**Arabidopsis thaliana Protein DJ-1 homolog D (DJ1D)**

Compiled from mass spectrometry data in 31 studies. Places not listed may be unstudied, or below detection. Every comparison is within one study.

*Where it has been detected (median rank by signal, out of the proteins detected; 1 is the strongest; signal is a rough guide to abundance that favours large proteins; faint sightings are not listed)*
seed; no. 1300 of 7800 (1 study)
root; no. 1400 of 5700 (6 studies, 1400 to 2600)
whole plant; no. 1500 of 4900 (3 studies, 680 to 2200)
shoot; no. 1600 of 4400 (5 studies, 1000 to 2600)
leaf; no. 1400 of 3000 (4 studies, 1000 to 2000)
seedling; no. 1900 of 4700 (13 studies, middle half 1600 to 2000)
leaf epidermis; no. 1900 of 3700 (1 study)
leaf epidermis (Arabidopsis thaliana with Fusarium graminearum); no. 2000 of 3600 (1 study)
rosette; no. 2400 of 4600 (2 studies, 1800 to 3000)

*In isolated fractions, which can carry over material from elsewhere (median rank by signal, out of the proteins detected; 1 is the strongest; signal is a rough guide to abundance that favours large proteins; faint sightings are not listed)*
cell suspension culture, soluble fraction; no. 730 of 6000 (1 study)
seed, polysomes; no. 1800 of 6400 (1 study)
seed, monosomes; no. 1800 of 6300 (1 study)

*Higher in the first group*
Cvi-0 vs Col-0, imbibed seeds, monosomal fraction — seeds of Arabidopsis thaliana accession Cvi-0 vs seeds of Arabidopsis thaliana accession Col-0 — 3.9-fold (n=3)
nitrogen starvation vs control with nitrogen, in atg5 knockout — Arabidopsis thaliana plants — 1.6-fold (n=4)
carbon starvation vs control with carbon, in atg7 knockout — Arabidopsis thaliana plants — 1.5-fold (n=4)
nitrogen starvation vs control with nitrogen, in atg7 knockout — Arabidopsis thaliana plants — 1.8-fold (n=4)